# Mycolicibacterium smegmatis Aldo-keto reductase MSMEG_2408/MSMEI_2347 (MSMEG_2408)

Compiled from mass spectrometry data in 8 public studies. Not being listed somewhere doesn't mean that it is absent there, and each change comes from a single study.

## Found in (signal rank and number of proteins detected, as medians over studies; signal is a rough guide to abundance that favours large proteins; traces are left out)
  cultured cells: rank 230 of 2800 (7 studies, 110 to 470)

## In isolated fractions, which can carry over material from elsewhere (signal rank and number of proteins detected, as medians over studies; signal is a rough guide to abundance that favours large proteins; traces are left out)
  cultured cells, soluble fraction: rank 200 of 1600 (1 study)
  cultured cells, ribosomes: rank 720 of 3100 (1 study)